## MAMLD1, Mastermind-like domain-containing protein 1, Homo sapiens [Q13495]

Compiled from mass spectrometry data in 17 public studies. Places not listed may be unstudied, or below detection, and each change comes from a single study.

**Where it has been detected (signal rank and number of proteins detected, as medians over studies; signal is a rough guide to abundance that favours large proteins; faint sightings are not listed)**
- D283 Med cells: #5600 of 9600 (1 study)
- LM2 cells: #5000 of 7400 (1 study)
- SH-SY5Y cells: #5800 of 8400 (1 study)

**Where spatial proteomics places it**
- nucleosol: HCC827 cells, MCF7 cells
- nucleus: NCI-H1975 cells, NCI-H2009 cells

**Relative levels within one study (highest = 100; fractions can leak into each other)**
- BT-549 cells 100, MDA-MB-453 cells 69, MDA-MB-231 cells 67, MDA-MB-468 cells 58, down to SUM185PE cells 27

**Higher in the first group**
- human HFFF-TERT fibroblasts | MG132 (from 2 h after infection) vs no MG132, in vaccinia virus infection at 12 h | 1.6× (n=3)
- human LX2 hepatic stellate cells | A-83-01 vs no inhibitor, both with TGFb | 1.7× (n=3)

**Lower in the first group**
- human A431 epidermoid carcinoma cells | gefitinib (48 h) vs untreated, both with control siRNA | 1.5× (n=3)
- human HEK293T cells | MG132 vs DMSO in complete medium | quantified only in DMSO complete (n=4)
- human IMR90 lung fibroblasts | replicative senescence vs proliferative | 1.5× (n=4)
- human NCI-H1944 lung adenocarcinoma cells | IFN-γ (48 h) vs no IFN-γ, both with negative control siRNA | 1.5× (n=3)
- PMA-differentiated human THP-1 macrophages | MVA infection (12 h) vs mock-infected (12 h) | 2.4× (n=2)
- PMA-differentiated human THP-1 macrophages | MVA infection with cytosine arabinoside (12 h) vs mock-infected (12 h) | 2.3× (n=2)

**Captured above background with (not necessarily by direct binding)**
- streptavidin pull-downs of biotinylated proteins from human HEK293T cells expressing miniTurbo fusions | ZNF746 miniTurbo pull-down (DMSO) vs NLS-miniTurbo control | quantified only in ZNF746 DMSO (n=3)
- streptavidin pull-downs of biotinylated proteins from human MRC-5/hTERT lung fibroblasts expressing TurboID fusions | IRF9-TurboID vs TurboID-GFP, both with IFN-α2 for 20 min | 6.6× (n=3)
- streptavidin pull-downs from human U2OS cell lines stably expressing TurboID constructs | TurboID-PML wild type vs TurboID alone | quantified only in PML WT (n=3)

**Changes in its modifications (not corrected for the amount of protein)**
- K685 acetylation (Q13495): human HAP1 cells | catalytically inactive HDAC2 transgene vs wild type | 1.9× higher (n=3)
- K685 acetylation (Q13495): human HAP1 cells | HDAC2 knockout with catalytically inactive HDAC2 vs wild type | 1.9× higher (n=3)
- K688 acetylation (Q13495): human HAP1 cells | catalytically inactive HDAC2 transgene vs wild type | 2× higher (n=3)
- S465 phosphorylation (Q13495): human cardiac myocytes (HCM) in culture | 10% serum (10 min) vs untreated | 3.5× lower (n=4)